Carboxyethyl-GABA

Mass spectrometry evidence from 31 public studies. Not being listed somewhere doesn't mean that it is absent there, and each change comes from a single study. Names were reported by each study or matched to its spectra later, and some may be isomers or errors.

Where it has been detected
• blood plasma (Homo sapiens); 9 studies
• feces (Homo sapiens); 3 studies
• cecal contents (Mus musculus); 3 studies
• blood plasma (Mus musculus); 3 studies
• blood serum (Mus musculus); 3 studies
• urine (Homo sapiens); 2 studies
• colon contents (Mus musculus); 2 studies
• edible part (Allium cepa); 1 study
• edible part (Allium sativum); 1 study
• MDCK cells (Canis lupus familiaris); 1 study
• edible part (Glycine max); 1 study
• blood serum (Homo sapiens); 1 study
• blood serum (Homo sapiens with Plasmodium falciparum); 1 study
• liver (Homo sapiens); 1 study
• cerebrospinal fluid (Homo sapiens); 1 study
• cecal contents (Mus musculus with Clostridioides difficile); 1 study
• feces (Mus musculus); 1 study
• blood plasma (Mus musculus with Plasmodium chabaudi); 1 study
• cecum (Mus musculus with Escherichia coli); 1 study
• cecum (Mus musculus); 1 study
• colon mucosa (Mus musculus); 1 study
• stomach contents (Mus musculus); 1 study
• proximal small intestine contents (Mus musculus); 1 study
• mid small intestine contents (Mus musculus); 1 study
• distal small intestine contents (Mus musculus); 1 study
• edible part (Musa acuminata); 1 study
• edible part (Phaseolus vulgaris); 1 study
• edible part (Prunus persica); 1 study
• edible part (Pyrus communis); 1 study
• hippocampus (Rattus norvegicus); 1 study
• right ventricle (Rattus norvegicus); 1 study
• blood plasma (Rattus norvegicus); 1 study
• edible part (Zea mays); 1 study
• feces (microbial community with Homo sapiens); 1 study

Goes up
• EDTA blood plasma of 10-month-old male db/db mice vs EDTA blood plasma of 10-month-old male db/m mice; db/db diabetic vs db/m control, both at night (ZT17): 1.9-fold (n=3)
• luminal contents of the colon of C57BL/6 mice; amoxicillin vs vehicle: 1.8-fold (n=5)
• cooked pectoralis profundus muscle of Black Angus cattle; pasture-finished vs grain-finished: 2-fold (n=18)

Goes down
• cecal content of cefoperazone-treated adult C57BL/6 mice; 30 h after C. difficile challenge vs before challenge: 4.6-fold (n=7)